Title: tryparedoxin 2, putative (Tb927.3.5090) in Trypanosoma brucei

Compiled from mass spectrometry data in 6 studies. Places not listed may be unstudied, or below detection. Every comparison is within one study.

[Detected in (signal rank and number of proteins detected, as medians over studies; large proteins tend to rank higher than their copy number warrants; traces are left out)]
bloodstream form [no. 630 of 3900 (1 study)]
cultured cells [no. 770 of 3700 (4 studies, 380 to 1300)]

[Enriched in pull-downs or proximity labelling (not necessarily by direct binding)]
mtTF1-myc pull-down (tetracycline-induced) vs uninduced control pull-down — anti-Myc pull-downs from digitonin-extracted mitochondria-enriched lysates of procyclic Trypanosoma brucei cells — 2.2x (n=3)